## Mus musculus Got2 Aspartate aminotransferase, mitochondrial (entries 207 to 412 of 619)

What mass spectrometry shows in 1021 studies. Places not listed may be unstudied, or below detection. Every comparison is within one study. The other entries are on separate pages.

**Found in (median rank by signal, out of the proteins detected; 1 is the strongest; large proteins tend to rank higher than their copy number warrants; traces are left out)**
- CGR8 cells [#240 of 6000 (1 study)]
- preCFU-E bone marrow progenitors [#210 of 4400 (1 study)]
- embryonic fibroblasts [#220 of 4800 (26 studies, middle half 150 to 290)]
- ML-1 cells [#270 of 7000 (1 study)]
- aortic root [#160 of 2400 (1 study)]
- Hepa 1-6 cells [#260 of 6100 (2 studies, 170 to 340)]
- inhibitory forebrain neurons [#200 of 3800 (1 study)]
- astrocytes [#280 of 6800 (2 studies, 230 to 330)]
- large intestine [#290 of 7300 (1 study)]
- colon (Mus musculus with Citrobacter rodentium) [#230 of 4700 (1 study)]
- lung [#240 of 5000 (21 studies, middle half 160 to 360)]
- liver sinusoidal endothelial cells [#280 of 6500 (1 study)]
- γδT17 cells [#270 of 6100 (1 study)]
- thoracic aorta [#230 of 4400 (2 studies, 130 to 330)]
- peritoneal mast cells [#240 of 4700 (1 study)]
- embryo head [#300 of 7400 (1 study)]
- cultured microglia [#290 of 7000 (1 study)]
- Pfa1 cells [#220 of 4100 (1 study)]
- bone marrow-derived macrophages [#210 of 3600 (13 studies, middle half 180 to 250)]
- NIH-3T3 cells [#230 of 4100 (10 studies, middle half 110 to 280)]
- spleen [#290 of 6600 (11 studies, middle half 150 to 330)]
- microglia [#270 of 5600 (10 studies, middle half 140 to 380)]
- blood basophils [#220 of 3700 (1 study)]
- peritoneal exudate cells [#250 of 4700 (1 study)]
- intestine [#290 of 6000 (4 studies, 66 to 750)]
- reticulocytes [#170 of 2000 (1 study)]
- MH22a cells [#300 of 6300 (1 study)]
- peritoneal macrophages [#310 of 6800 (1 study)]
- bone marrow-derived dendritic cells [#200 of 2900 (2 studies, 120 to 290)]
- tenocytes [#300 of 6200 (1 study)]
- embryonic stem cells [#270 of 4900 (26 studies, middle half 190 to 350)]
- small intestine [#280 of 5200 (3 studies, 220 to 760)]
- AML12 cells [#250 of 4100 (3 studies, 120 to 290)]
- RIL-175 cells [#170 of 1900 (1 study)]
- embryonic heart ventricle [#88 of 500 (1 study)]
- sciatic nerve [#290 of 5500 (6 studies, 130 to 1400)]
- saliva [#210 of 2700 (1 study)]
- preMegE bone marrow progenitors [#260 of 4200 (1 study)]
- prostate [#230 of 3100 (2 studies, 220 to 230)]
- lens [#230 of 3100 (2 studies, 200 to 260)]
- B16-F10 cells [#350 of 7400 (1 study)]
- Hoxb8 progenitor cells [#280 of 4800 (1 study)]
- neural progenitor cells [#200 of 2400 (3 studies, 170 to 620)]
- trachea [#150 of 1300 (1 study)]
- Pfa1 embryonic fibroblasts [#190 of 1900 (1 study)]
- splenic red pulp macrophages [#350 of 6400 (1 study)]
- pancreas [#310 of 4800 (4 studies, 170 to 410)]
- naive CD8+ T cells [#300 of 4700 (2 studies, 300 to 310)]
- visceral adipose tissue [#350 of 6300 (2 studies, 64 to 640)]
- bone marrow neutrophils [#270 of 3700 (4 studies, 89 to 340)]
- C2C12 myoblasts [#180 of 1700 (1 study)]
- subcutaneous adipose tissue [#350 of 6200 (2 studies, 150 to 550)]
- iKras PDAC cells [#320 of 5100 (1 study)]
- small intestine epithelium [#290 of 4200 (2 studies, 270 to 320)]
- pluripotent stem cells [#380 of 7000 (1 study)]
- pelvis [#350 of 6100 (1 study)]
- pericytes [#320 of 5000 (1 study)]
- LSK hematopoietic stem and progenitor cells [#180 of 1500 (1 study)]
- seminal vesicle [#110 of 560 (1 study)]
- neural stem cells [#280 of 3600 (4 studies, 130 to 380)]
- TtT/GF cells [#210 of 2000 (1 study)]
- ileum [#190 of 1600 (3 studies, 150 to 240)]
- naive CD4+ T cells [#290 of 3500 (4 studies, 230 to 530)]
- spinal cord macrophages [#440 of 8400 (1 study)]
- lacrimal gland [#190 of 1500 (1 study)]
- tendon [#270 of 3000 (2 studies, 76 to 460)]
- spermatogonia [#380 of 5900 (2 studies, 310 to 440)]
- forepaw [#290 of 3500 (1 study)]
- muscle satellite cells [#260 of 2700 (1 study)]
- forearm bone [#400 of 6400 (1 study)]
- cortical GFP-negative cells [#320 of 3900 (2 studies, 180 to 460)]
- activated CD4+ T cells [#350 of 4600 (2 studies, 310 to 380)]
- bone marrow [#270 of 2600 (5 studies, 110 to 360)]
- small mesenteric artery [#170 of 1100 (1 study)]
- alveolar macrophages [#340 of 4000 (1 study)]
- pancreatic cancer cells [#450 of 7100 (1 study)]
- calvaria [#360 of 4600 (1 study)]
- bone marrow stromal cells [#150 of 800 (1 study)]
- calvarial osteoblasts [#380 of 4800 (1 study)]
- back skin [#340 of 3600 (1 study)]
- aorta [#300 of 2800 (6 studies, 210 to 420)]
- subcutaneous white adipose tissue [#470 of 6100 (3 studies, 300 to 950)]
- blood myeloid cells [#470 of 6000 (1 study)]
- kidney abscess (Mus musculus with Staphylococcus aureus) [#280 of 2100 (1 study)]
- skin [#320 of 2600 (4 studies, 300 to 380)]
- colon absorptive progenitor cells [#250 of 1600 (1 study)]
- J774A.1 macrophages [#62 of 98 (1 study)]
- heart endothelial cells [#180 of 820 (1 study)]
- leukemia stem cells [#490 of 6100 (2 studies, 230 to 750)]
- abscess interface (Mus musculus with Staphylococcus aureus) [#300 of 2200 (1 study)]
- colon crypt stem cells [#260 of 1600 (1 study)]
- femur [#390 of 3700 (2 studies, 300 to 480)]
- Hoxb8-derived neutrophils [#400 of 3900 (1 study)]
- bone marrow-derived macrophages (Mus musculus with Mycobacterium avium) [#300 of 2100 (1 study)]
- nucleus pulposus [#430 of 4300 (1 study)]
- pre-B cells [#360 of 3000 (2 studies, 290 to 430)]
- liver-recruited macrophages [#450 of 4600 (1 study)]
- epididymal white adipose tissue [#460 of 4800 (5 studies, 100 to 610)]
- periodontal ligament [#150 of 500 (1 study)]
- gonadal white adipocytes [#590 of 7600 (1 study)]
- intestinal smooth muscle [#210 of 960 (1 study)]
- pancreatic beta cells [#350 of 2700 (2 studies, 280 to 420)]
- hepatocellular carcinoma tumor [#230 of 1100 (1 study)]
- brain interstitial fluid [#150 of 510 (1 study)]
- middle cerebral artery [#220 of 1100 (1 study)]
- colon enterocytes [#270 of 1500 (1 study)]
- J774A.1 cells (Mus musculus with Mycobacterium smegmatis) [#140 of 430 (1 study)]
- carotid artery [#120 of 300 (1 study)]
- splenic CD4+ T cells [#290 of 1700 (1 study)]
- skeletal muscle endothelial cells [#200 of 810 (1 study)]
- brown adipose tissue [#470 of 3800 (12 studies, middle half 390 to 500)]
- aortic arch [#320 of 1700 (3 studies, 140 to 450)]
- lung tumor-derived cells [#340 of 1800 (1 study)]
- adipose tissue [#640 of 6500 (1 study)]
- cornea [#260 of 1000 (2 studies, 200 to 320)]
- ileum (Mus musculus with Schistosoma mansoni) [#280 of 1100 (1 study)]
- granulosa cells [#480 of 3200 (1 study)]
- colon secretory progenitor cells [#290 of 1100 (1 study)]
- cardiac endothelial cells [#410 of 2100 (1 study)]
- dorsal root ganglion macrophages [#390 of 1900 (1 study)]
- hematopoietic stem cells [#360 of 1500 (3 studies, 88 to 2300)]
- feces (microbial community with Mus musculus) [#260 of 750 (1 study)]
- testis [#670 of 5200 (9 studies, middle half 530 to 730)]
- cecal submucosal edema [#430 of 2100 (1 study)]
- colonic mucus [#370 of 1500 (1 study)]
- colon tuft cells [#280 of 830 (1 study)]
- lung endothelial cells [#290 of 900 (1 study)]
- intestinal crypts [#630 of 3800 (2 studies, 570 to 700)]
- mast cells [#860 of 6600 (1 study)]
- dendritic cells [#250 of 560 (1 study)]
- gonadal adipose tissue [#860 of 6400 (1 study)]
- mammary tumor cells [#580 of 2800 (2 studies, 290 to 870)]
- spermatocytes [#930 of 7000 (1 study)]
- cerebral microvessels [#560 of 2300 (1 study)]
- neocortex [#840 of 5100 (1 study)]
- intestinal dendritic cells [#290 of 580 (1 study)]
- cornea (Mus musculus with Homo sapiens) [#360 of 830 (1 study)]
- gonadal white adipose tissue [#410 of 1000 (1 study)]
- urine [#470 of 1300 (2 studies, 400 to 540)]
- bronchoalveolar lavage fluid [#580 of 1900 (2 studies, 500 to 660)]
- lens fiber cells [#640 of 2300 (1 study)]
- synovial fluid [#600 of 2000 (1 study)]
- blastocyst [#940 of 4300 (4 studies, 580 to 1400)]
- MC3T3 cells [#340 of 480 (1 study)]
- intestinal villus [#510 of 1000 (1 study)]
- cerebrospinal fluid [#720 of 1800 (3 studies, 280 to 1200)]
- peripheral nerve [#940 of 2900 (1 study)]
- blood plasma [#550 of 960 (1 study)]
- mammary xenograft tumor (Homo sapiens with Mus musculus) [#1600 of 8100 (1 study)]
- renal proximal tubule cells [#820 of 2000 (1 study)]
- Paneth cells (Mus musculus with Salmonella enterica) [#1200 of 4600 (1 study)]
- pancreatic ductal adenocarcinoma xenograft (Homo sapiens with Mus musculus) [#970 of 2800 (1 study)]
- tear fluid [#660 of 1300 (2 studies, 640 to 680)]
- intestinal crypt (Paneth cell-enriched) [#630 of 1000 (1 study)]
- Paneth cells [#1500 of 4600 (1 study)]
- cecal contents (microbial community with Mus musculus) [#1100 of 1800 (1 study)]
- round spermatids [#2000 of 6100 (2 studies, 1600 to 2500)]
- mini-oocytes [#2400 of 6000 (1 study)]
- oocytes [#1800 of 2800 (2 studies, 1200 to 2400)]
- morula [#2300 of 4300 (2 studies, 1700 to 3000)]

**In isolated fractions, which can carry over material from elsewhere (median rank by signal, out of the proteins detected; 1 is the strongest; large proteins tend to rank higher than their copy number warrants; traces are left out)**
- primary hepatocytes, culture medium [#4 of 2900 (1 study)]
- striatum, synaptic mitochondria [#6 of 1000 (1 study)]
- brain, mitochondria [#13 of 2400 (3 studies, 11 to 46)]
- kidney tubular epithelial cells, mitochondria [#10 of 1400 (1 study)]
- brain, mitochondrial-derived vesicles [#5 of 330 (1 study)]
- bone marrow, membranes [#29 of 8500 (1 study)]
- hippocampus, P2 membrane fraction [#17 of 2900 (1 study)]
- small intestinal epithelial cells, membranes [#26 of 6400 (1 study)]
- synaptosomes [#17 of 2300 (2 studies, 16 to 18)]
- brain and spinal cord, myelin [#24 of 4400 (1 study)]
- retina photoreceptor segments, photoreceptor segments [#20 of 3000 (1 study)]
- hepatic stellate cells, membranes [#24 of 3900 (1 study)]
- mesothelial cells, membranes [#31 of 6000 (1 study)]
- brain, synaptoneurosomes [#28 of 4300 (1 study)]
- liver, cytoplasm [#35 of 6600 (1 study)]
- splenic dendritic cells, intracellular compartment [#17 of 1500 (1 study)]
- prefrontal cortex, synaptic membranes [#25 of 3100 (1 study)]
- striatum, synaptic membranes [#24 of 2700 (2 studies, 16 to 33)]
- retina, membranes [#32 of 4200 (1 study)]
- heart left ventricle, soluble fraction [#32 of 3800 (1 study)]
- inferior colliculus, synaptosome-enriched P2 fraction [#36 of 4700 (1 study)]
- cerebral cortex, synaptosomes [#42 of 6400 (2 studies, 40 to 44)]
- cerebellar neurons, axons [#18 of 1100 (1 study)]
- liver, mitochondria [#22 of 1600 (9 studies, middle half 16 to 37)]
- striatum, synaptosomes [#40 of 4300 (2 studies, 28 to 53)]
- cerebral cortex, synaptoneurosomes [#50 of 5500 (2 studies, 29 to 72)]
- gastrocnemius muscle, soluble fraction [#45 of 4300 (1 study)]
- hippocampus, synaptosomes [#44 of 3900 (6 studies, 15 to 79)]
- brain, synaptic vesicles [#46 of 3100 (1 study)]
- brain, myelin [#21 of 640 (5 studies, 11 to 27)]
- primary hepatocytes, insoluble fraction [#39 of 2200 (1 study)]
- cortical neuron soma, soma [#64 of 5800 (1 study)]
- brain, synaptosomes [#36 of 1800 (1 study)]
- skeletal muscle, cytosol [#33 of 1500 (1 study)]
- liver, membranes [#51 of 3500 (1 study)]
- skeletal muscle, mitochondria [#16 of 340 (3 studies, 14 to 38)]
- embryonic fibroblasts, membranes [#55 of 3700 (1 study)]
- brain, membranes [#55 of 3700 (4 studies, 15 to 92)]
- kidney, mitochondria [#31 of 1100 (2 studies, 19 to 43)]
- heart, membranes [#62 of 3800 (2 studies, 43 to 81)]
- hepatocytes, culture medium [#39 of 1400 (1 study)]
- heart, mitochondria [#32 of 890 (16 studies, middle half 14 to 48)]
- hippocampus, FACS-sorted mossy fiber synaptosomes [#57 of 2400 (1 study)]
- skeletal muscle, soluble fraction [#66 of 3100 (1 study)]
- cerebellum, synaptic membranes [#66 of 3000 (1 study)]
- cortical neurons, axons [#43 of 1100 (1 study)]